== RPS6KB1 – Ribosomal protein S6 kinase in Chlorocebus sabaeus ==

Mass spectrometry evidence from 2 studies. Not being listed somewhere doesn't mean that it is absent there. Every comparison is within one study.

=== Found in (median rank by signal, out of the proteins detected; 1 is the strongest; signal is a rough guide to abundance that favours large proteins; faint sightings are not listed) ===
* COS-7 cells; rank 2700 of 7900 (1 study)
* Vero E6 cells (Chlorocebus sabaeus with Severe acute respiratory syndrome coronavirus 2); rank 3300 of 6100 (1 study)
* Vero E6 cells; rank 3400 of 6100 (1 study)